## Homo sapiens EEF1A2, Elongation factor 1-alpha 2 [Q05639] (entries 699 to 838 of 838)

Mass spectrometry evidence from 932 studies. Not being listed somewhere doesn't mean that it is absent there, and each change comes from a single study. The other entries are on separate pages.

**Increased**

* day 7 of neuronal differentiation vs undifferentiated iPSCs, in human KOLF2.1J iPSCs differentiated into neurons in culture: 2.3-fold (n=5)
* day 10 of neuronal differentiation vs undifferentiated iPSCs, in human KOLF2.1J iPSCs differentiated into neurons in culture: 8.3-fold (n=5)
* day 14 of neuronal differentiation vs undifferentiated iPSCs, in human KOLF2.1J iPSCs differentiated into neurons in culture: 18-fold (n=5)
* day 21 of neuronal differentiation vs undifferentiated iPSCs, in human KOLF2.1J iPSCs differentiated into neurons in culture: 29-fold (n=5)
* day 28 of neuronal differentiation vs undifferentiated iPSCs, in human KOLF2.1J iPSCs differentiated into neurons in culture: 38-fold (n=5)
* day 5 vs day 3 of doxycycline-induced NGN3 differentiation, in human NGN3-inducible iPSC-derived neurons (NGN3m line) differentiated in culture: 1.7-fold (n=3)
* day 4 of differentiation vs day 0 iPSCs, in human Ff-I01 iPSCs differentiated into hepatocyte-like cells in 2D culture: 2.9-fold (n=2)
* RNF19B activation vs non-targeting control, both after CTL019 CAR-T cells, in human JeKo-1 mantle cell lymphoma cells with CRISPR activation: 1.5-fold (n=3)
* PMA vs untreated, in SNORD127-inactivated cells, in human K562 cells with SNORD127 gene inactivated: 1.9-fold (n=3)
* ATP6V1E1 knockdown vs non-targeting control, in lysosomes isolated by Lyso-IP from human K562 CRISPRi cells (total lysosomal extract): 1.4-fold (n=3)
* imatinib-resistant ImR vs parental K562, both drug-free, in human K562 chronic myeloid leukemia cells and their imatinib-resistant derivative ImR: 1.6-fold (n=4)
* LIN28A overexpression vs empty vector, in human K562 cells stably transduced with a lentiviral vector: 1.6-fold (n=3)
* differentiation day 2 (48 h) vs proliferating myoblasts (day -1), in immortalized human KM155C25 skeletal muscle satellite cells: 1.7-fold (n=3)
* differentiation day 3 (72 h) vs proliferating myoblasts (day -1), in immortalized human KM155C25 skeletal muscle satellite cells: 3.8-fold (n=3)
* differentiation day 4 (96 h) vs proliferating myoblasts (day -1), in immortalized human KM155C25 skeletal muscle satellite cells: 6.8-fold (n=3)
* hepatocellular carcinoma tumor vs adjacent non-tumor tissue, in liver tissue from patients with hepatocellular carcinoma: 3-fold (n=124)
* tetrathiomolybdate (48 h) vs untreated, in reporter-positive cells, in SOX2/OCT4-GFP reporter-positive sorted human MDA-MB-231 LM2 breast cancer cells: 1.4-fold (n=4)
* day 15 of differentiation vs day 0, wild type, in human LUHMES cells differentiated towards neurons in culture: 2.2-fold (n=3)
* long-term estrogen-deprived (LTED) vs parental, both serum-starved and unstimulated, in human MCF7 breast cancer cells: 5-fold (n=3)
* tamoxifen-resistant (TAMR) vs parental, both serum-starved and unstimulated, in human MCF7 breast cancer cells: 4.8-fold (n=3)
* long-term estrogen-deprived (LTED) cells in their own estrogen-free medium vs parental cells in normal medium, in human MCF7 breast cancer cells: 5.7-fold (n=3)
* tamoxifen-resistant (TAMR) cells with 4-hydroxytamoxifen vs parental cells in normal medium, in human MCF7 breast cancer cells: 3.6-fold (n=3)
* long-term estrogen deprivation vs parental regular medium, in human MCF7 breast cancer cells: 5.1-fold (n=3)
* MDA-MB-231 triple-negative breast cancer cells vs non-tumorigenic MCF-10A cells, in human MDA-MB-231 breast cancer cells vs human MCF-10A breast epithelial cells: 1.5-fold (n=9)
* PMA vs untreated, in human MO3.13 oligodendroglial cell line: 2-fold (n=3)
* differentiation time point 10 vs time point 1, in human iPSC-derived patterned motor neurons: 8.7-fold (n=2)
* IGF1 supplementation vs none, day 3 of differentiation, in primary human myotubes differentiated in culture from skeletal muscle myoblasts in serum-free medium: 5.4-fold (n=4)
* IGF1 supplementation vs none, day 5 of differentiation, in primary human myotubes differentiated in culture from skeletal muscle myoblasts in serum-free medium: 2.8-fold (n=4)
* IGF1 supplementation vs none, day 7 of differentiation, in primary human myotubes differentiated in culture from skeletal muscle myoblasts in serum-free medium: 1.7-fold (n=4)
* IGF1 supplementation vs none, day 8 of differentiation, in primary human myotubes differentiated in culture from skeletal muscle myoblasts in serum-free medium: 2-fold (n=4); this study has 3 more such comparisons
* KANSL2 overexpression vs empty-vector control, in human NCI-H929 multiple myeloma cells: 1.3-fold (n=4)
* 3D neurosphere culture vs 2D monolayer culture, in iPSC-derived neural stem cells from human donors: 1.4-fold (n=5)
* doxycycline-induced CDS2 knockout vs DMSO vehicle, in human OMM2.5 uveal melanoma cells expressing Cas9 with a doxycycline-inducible CDS2 sgRNA: 1.9-fold (n=3)
* BCL2 inhibitor (72 h) vs DMSO, in human high-grade serous ovarian cancer cells: 2.6-fold (n=3)
* MEK inhibitor (72 h) vs DMSO, in human high-grade serous ovarian cancer cells: 2.1-fold (n=3)
* cisplatin-induced drug-resistant cells vs parental, in single human PC3 prostate cancer cells: 2.2-fold (n=72)
* day 3 vs day 0 of neuronal induction, 2D culture, in human ReNcell neural stem cells differentiated into neurons: 2.7-fold (n=2)
* day 8 vs day 0 of neuronal induction, 2D culture, in human ReNcell neural stem cells differentiated into neurons: 3.4-fold (n=2)
* day 18 vs day 0 of neuronal induction, 2D culture, in human ReNcell neural stem cells differentiated into neurons: 7.5-fold (n=2)
* day 3 vs day 0 of neuronal induction, 3D culture, in human ReNcell neural stem cells differentiated into neurons: 1.7-fold (n=2); this study has 2 more such comparisons
* differentiated vs undifferentiated, wild type, in human SH-SY5Y neuroblastoma cells: 1.7-fold (n=3)
* FT671 vs DMSO, undifferentiated, in human SH-SY5Y neuroblastoma cells: 3.4-fold (n=3)
* MZ1-resistant vs parental, in human SUM159 breast cancer cells: 2.3-fold (n=4)
* SW620 vs SW480 cells, in human SW620 colorectal adenocarcinoma cells vs human SW480 colorectal adenocarcinoma cells: 1.5-fold (n=3)
* day 60 vs day 40, in intact dorsal forebrain-enriched telencephalic organoids grown from human H9 embryonic stem cells: 1.7-fold (n=3)
* day 90 vs day 60, in intact dorsal forebrain-enriched telencephalic organoids grown from human H9 embryonic stem cells: 1.5-fold (n=3)
* hypospermatogenesis vs obstructive azoospermia with normal spermatogenesis, in formalin-fixed paraffin-embedded testis biopsies from men with azoospermia: 4.1-fold (n=9)
* Sertoli cell only syndrome vs obstructive azoospermia with normal spermatogenesis, in formalin-fixed paraffin-embedded testis biopsies from men with azoospermia: 6.7-fold (n=9)

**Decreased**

* ZDHHC9 knockdown vs control shRNA, in human 143B osteosarcoma cells: 1.7-fold (n=3)
* dBET6-resistant vs parental, in human A1847 ovarian cancer cells: 4.9-fold (n=4)
* thalidomide-degrader-resistant vs parental, in human A1847 ovarian cancer cells: 2.8-fold (n=4)
* BRAF inhibitor-resistant vs sensitive A375 cells, in human A375 melanoma cells: 2.1-fold (n=3)
* COVID-19 patients vs healthy controls, in high-abundance-protein-depleted serum from adult humans: 1.6-fold (n=7)
* schizophrenia patient-derived vs healthy control-derived, in cerebral organoids (35-40 days in vitro) differentiated from human induced pluripotent stem cells: 2.4-fold (n=8)
* p62 knockdown vs control shRNA, in cultured human cancer cells carrying mutant p53 R273H: 1.9-fold (n=2)
* p53 and p62 double knockdown vs control shRNA, in cultured human cancer cells carrying mutant p53 R273H: 1.8-fold (n=2)
* STM METTL3 inhibitor vs DMSO, in cultured human cells: 1.4-fold (n=4)
* LIN28B siRNA vs non-targeting control siRNA, in human Daoy medulloblastoma cells: 1.8-fold (n=3)
* 30 days of differentiation vs undifferentiated stem cells, in human neocortex-derived neuroepithelial stem cell cultures: 3.6-fold (n=3)
* 60 days of differentiation vs undifferentiated stem cells, in human neocortex-derived neuroepithelial stem cell cultures: 6.8-fold (n=3)
* 90 days of differentiation vs undifferentiated stem cells, in human neocortex-derived neuroepithelial stem cell cultures: 4.3-fold (n=3)
* E326K GCase overexpression vs empty vector, in human Flp-In T-REx HEK293 cells inducibly expressing V5-FLAG-tagged GCase or empty vector: 1.9-fold (n=2)
* L444P GCase overexpression vs empty vector, in human Flp-In T-REx HEK293 cells inducibly expressing V5-FLAG-tagged GCase or empty vector: 1.7-fold (n=2)
* PNPLA3-I148M vs wild-type PNPLA3, in human Hep3B hepatoma cells with endogenous PNPLA3 (HiBiT-tagged): 1.4-fold (n=8)
* MG132 (from 2 h after infection) vs no MG132, in vaccinia virus infection at 12 h, in human HFFF-TERT fibroblasts: 1.4-fold (n=3)
* day 2 vs day 0 of neuronal differentiation, in H9 human embryonic stem cells differentiating into induced neurons by NGN2 induction: 1.5-fold (n=2)
* day 4 vs day 0 of neuronal differentiation, in H9 human embryonic stem cells differentiating into induced neurons by NGN2 induction: 1.8-fold (n=2)
* day 6 vs day 0 of neuronal differentiation, in H9 human embryonic stem cells differentiating into induced neurons by NGN2 induction: 1.5-fold (n=2)
* 9 days of differentiation vs undifferentiated iPSCs, in human iPSC-derived NGN2-induced glial-free excitatory neurons (igNeurons) differentiated from iPSCs: 1.6-fold (n=3)
* day 17 of differentiation vs day 0, in human induced pluripotent stem cells differentiated into keratinocytes in culture: 2.2-fold (n=5)
* day 11 of differentiation vs day 0 iPSCs, in human Ff-I01 iPSCs differentiated into hepatocyte-like cells in 2D culture: 2.1-fold (n=3)
* day 13 of differentiation vs day 0 iPSCs, in human Ff-I01 iPSCs differentiated into hepatocyte-like cells in 2D culture: 3.9-fold (n=3)
* day 17 of differentiation vs day 0 iPSCs, in human Ff-I01 iPSCs differentiated into hepatocyte-like cells in 2D culture: 4.2-fold (n=2)
* day 34 vs day 22 of differentiation, in kidney organoids differentiated from human induced pluripotent stem cells: 1.9-fold (n=3)
* 100 nM CG-428 (2 h) vs DMSO, in human KM-12 colorectal cancer cells: 3.4-fold (n=3)
* lymphocyte-rich hepatocellular carcinoma vs adjacent normal tissue, in formalin-fixed paraffin-embedded liver tissue from patients with hepatocellular carcinoma: 3.4-fold (n=13)
* MALAT1 knockdown vs negative control, in human LM3 hepatocellular carcinoma cells: 1.8-fold (n=3)
* squamous cell carcinoma vs adenocarcinoma, in early-stage non-small cell lung cancer tumours: 1.5-fold (n=32)
* cisplatin-resistant vs cisplatin-sensitive, in human MDA-MB-231 triple-negative breast cancer cells: 1.6-fold (n=3)
* DNMT3L knockout vs wild type, in chromatin-enriched fraction of human H9 naive pluripotent stem cells: 1.7-fold (n=3)
* ALKAL2 (24 h) vs untreated, in human NB1 neuroblastoma cells: 1.4-fold (n=2)
* 5 uM brequinar (24 h) vs DMSO, in human PaTu-8902 pancreatic cancer cells: 1.4-fold (n=3)
* 500 nM brequinar (7 days) vs DMSO, in human PaTu-8902 pancreatic cancer cells: 1.5-fold (n=3)
* 5 uM brequinar (7 days) vs DMSO, in human PaTu-8902 pancreatic cancer cells: 1.7-fold (n=3)
* long-term zinc treatment vs untreated, in human PC-3 prostate cancer cells: 2.1-fold (n=3)
* heterozygous USP7 knockout vs wild type, undifferentiated, in human SH-SY5Y neuroblastoma cells: 1.6-fold (n=3)
* heterozygous USP7 knockout vs wild type, differentiated, in human SH-SY5Y neuroblastoma cells: 1.6-fold (n=3)
* 4 days vs 0 min of differentiation, in human pluripotent stem cells differentiating into cerebral organoids: 2.2-fold (n=4)
* 8 days vs 0 min of differentiation, in human pluripotent stem cells differentiating into cerebral organoids: 2.4-fold (n=4)
* GPX1 shRNA knockdown vs non-targeting control shRNA, in human T-5H-FC#1 myxoid liposarcoma model cells transduced with lentiviral shRNA, grown as adherent monolayer cultures: 2.3-fold (n=3)
* Semliki Forest virus infection vs mock, in human THP-1 cells: 1.9-fold (n=4)
* 2% DMSO vs N2B27 medium without DMSO, in human naive pluripotent stem cells differentiated in 2D culture toward trophectoderm: 2.4-fold

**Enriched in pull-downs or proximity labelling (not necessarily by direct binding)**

* FLAG-AK2 pull-down vs empty vector pull-down, both SDA crosslinked in cells, in anti-FLAG pull-downs from human 293 cells transfected with FLAG-AK2 vs anti-FLAG pull-downs from human 293 cells transfected with empty vector: 2.9-fold (n=3)
* GFP-ELOF1 pull-down vs GFP alone, after UV, in GFP pull-downs from chromatin-enriched fractions of human cells: 2-fold (n=4)
* HUWE1 pull-down vs IgG control, parental cells, in immunoprecipitates from parental human HCT116 cells: 2.2-fold (n=3)
* 10 µM P4:30 probe vs DMSO without probe, in streptavidin pull-downs of probe-labeled proteins from HEK293 cell lysate: 3.8-fold (n=4, technical repeats)
* GFP-NRBP1 pull-down vs wild-type cells (no GFP), untreated, in anti-GFP pull-downs from human HEK293 cells: 2.7-fold (n=5, technical repeats)
* APEX2-SEC24A vs APEX2 alone, in parental cells, in human 293T cells expressing APEX2 alone or APEX2-tagged ER exit site components: quantified only in PAR SEC24A (n=4)
* TMEM192-3xHA vs TMEM192-2xFLAG IP, in TECPR2 mutant cells, in lysosome immunoprecipitations from human 293T cells expressing tagged TMEM192: 2.5-fold (n=4)
* EVI1 pull-down vs IgG control, in anti-EVI1 RIME pull-downs from human HNT34 cells: quantified only in EVI1 pull-down (n=2)
* BirA*-KRasG12V pull-down vs BirA* alone, cells on plastic dishes, in streptavidin pull-downs from a human pancreatic cell line (KP4, Suit-2 or h6c7) expressing BirA* constructs: 2.4-fold (n=3)
* HA-Ub-PA probe pull-down vs no-probe control, in anti-HA pull-downs from human SH-SY5Y neuroblastoma cell lysates: 2.3-fold (n=2)

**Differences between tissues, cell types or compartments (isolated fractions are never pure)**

* primary adipocytes vs stromal vascular fraction, in Homo sapiens: 3.1-fold higher (n=7)
* density fraction 4 (endo-lysosomal-enriched EVs) vs fraction 1 (plasma membrane-enriched EVs), in extracellular vesicles isolated by density gradient from postmortem brain tissue of individuals with Alzheimer's disease: 2-fold higher (n=8)
* density fraction 8 vs fraction 1, in extracellular vesicles isolated by density gradient from postmortem brain tissue of individuals with Alzheimer's disease: 3.4-fold higher (n=5)
* cancer-associated fibroblasts vs cancer cell lines, in Homo sapiens: 22-fold lower (n=3)
* nucleus vs cytosol, resting cells, in Homo sapiens CD4+ T cells: 2.2-fold lower (n=3)
* membrane/organelle fraction vs cytosol, resting cells, in Homo sapiens CD4+ T cells: 4.1-fold lower (n=3)
* isolated cerebral vessels vs bulk cortical tissue, in cortical brain tissue of healthy adult humans: 1.7-fold lower (n=4)
* DCX-YFP high vs DCX-YFP negative cells, time point 1, in FACS-sorted cells from human cerebral organoids carrying a DCX-YFP reporter: 3.6-fold higher (n=3)
* embryonic stem cells vs foreskin fibroblasts, in Homo sapiens: quantified only in hESCs (n=3)
* foreskin fibroblasts vs H9 embryonic stem cells, in Homo sapiens: 1.8-fold lower (n=3)
* foreskin fibroblasts vs HS980 embryonic stem cells, in Homo sapiens: 1.9-fold lower (n=3)
* nuclear vs cytoplasmic fraction, mock-infected, in Homo sapiens foreskin fibroblasts: 9.2-fold lower (n=3)
* nuclear fraction vs cytoplasmic fraction, in Homo sapiens HEK293F cells: 5.8-fold lower (n=4)
* HT-29 cells vs iPSCs, in Homo sapiens: 5.7-fold higher (n=3)
* Huh-7 Lunet hepatoma cells vs HEK293 cells, in Homo sapiens: quantified only in HEK293 (n=4)
* neurites vs somata, wild-type ZNF804A, in Homo sapiens iPSC-derived cortical neurons: 5.4-fold higher (n=5)
* KURAMOCHI vs OVSAHO cells, in Homo sapiens: 1.7-fold lower (n=6)
* KURAMOCHI vs CAOV3 cells, in Homo sapiens: 1.6-fold lower (n=6)
* MCF-7 vs HEK293 cells, in Homo sapiens: 15-fold higher (n=3)
* MDA-MB-231 exosomes vs MCF7 exosomes, in Homo sapiens extracellular vesicles: 44-fold lower (n=4)
* MDA-MB-453 exosomes vs MCF7 exosomes, in Homo sapiens extracellular vesicles: 1.9-fold higher (n=4)
* nucleus vs cytosol, in human neural stem cells: 1.7-fold lower (n=4)
* hSYN1::dTomato+ neurons vs SOX2::EGFP+ progenitors at day 40, in Homo sapiens: 3.6-fold higher (n=3)
* hSYN1::dTomato+ neurons vs SOX2::EGFP+ progenitors at day 60, in Homo sapiens: 2.3-fold higher (n=3)
* hSYN1::dTomato+ neurons vs SOX2::EGFP+ progenitors at day 90, in Homo sapiens: 1.8-fold higher (n=3)
* hSYN1::dTomato+ neurons vs SOX2::EGFP+ progenitors at day 120, in Homo sapiens: 2-fold higher (n=3)
* PC3 vs 22RV1 cells, both vehicle controls in full medium, in Homo sapiens: 2-fold higher (n=2)
* SCC-25 cells vs HSC-6 cells, in Homo sapiens: 2.7-fold lower (n=3)
* small extracellular vesicles vs cell lysate, in human SW480 colorectal cancer cells: 1.7-fold higher (n=3)
* large extracellular vesicles vs cell lysate, in human SW480 colorectal cancer cells: 1.7-fold higher (n=3)
* small membrane-bound remnants vs cell lysate, in human SW480 colorectal cancer cells: 1.8-fold higher (n=3)
* large extracellular vesicles vs cell lysate, in human SW620 colorectal cancer cells: 2.5-fold higher (n=3)
* small membrane-bound remnants vs cell lysate, in human SW620 colorectal cancer cells: 3.3-fold higher (n=3)
* white matter vs cortex in control brain, in laser-microdissected formalin-fixed post-mortem human brain tissue: 1.8-fold lower (n=3)

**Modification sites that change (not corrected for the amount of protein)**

* K165 acetylation (Q05639): HDAC2 knockout with catalytically inactive HDAC2 vs wild type, in human HAP1 cells: 1.5-fold lower (n=3)
* K165 acetylation (Q05639): HDAC3 knockout with catalytically inactive HDAC3 vs wild type, in human HAP1 cells: 1.5-fold lower (n=3)
* K165 ubiquitylation (GlyGly on lysine) (Q05639): atrial fibrillation vs sinus rhythm, in left atrial appendage tissue of patients undergoing cardiac valve surgery: 1.8-fold higher (n=3)
* K244 acetylation (Q05639): HDAC3 knockout with catalytically inactive HDAC3 vs wild type, in human HAP1 cells: 1.4-fold lower (n=3)